MRPL18 Mitochondrial ribosomal protein L18, Chlorocebus sabaeus

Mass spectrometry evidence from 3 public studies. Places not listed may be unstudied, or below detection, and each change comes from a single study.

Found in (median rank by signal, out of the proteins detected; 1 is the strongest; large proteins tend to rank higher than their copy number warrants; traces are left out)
- COS-7 cells: no. 2900 of 7900 (1 study)
- Vero E6 cells (Chlorocebus sabaeus with Severe acute respiratory syndrome coronavirus 2): no. 3200 of 5300 (2 studies, 2300 to 4000)
- Vero E6 cells: no. 3900 of 6100 (1 study)